**Macaca fascicularis PFAS (Glutamine amidotransferase type-1 domain-containing protein) [A0A2K5U000]**

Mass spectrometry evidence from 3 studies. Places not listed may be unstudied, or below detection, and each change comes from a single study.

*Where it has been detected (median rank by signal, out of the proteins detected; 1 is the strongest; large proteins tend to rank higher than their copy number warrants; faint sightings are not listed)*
sperm	rank 1000 of 1500 (1 study)
cerebral cortex	rank 2000 of 5300 (1 study)
liver	rank 2200 of 4300 (1 study)
spinal cord	rank 2700 of 5200 (1 study)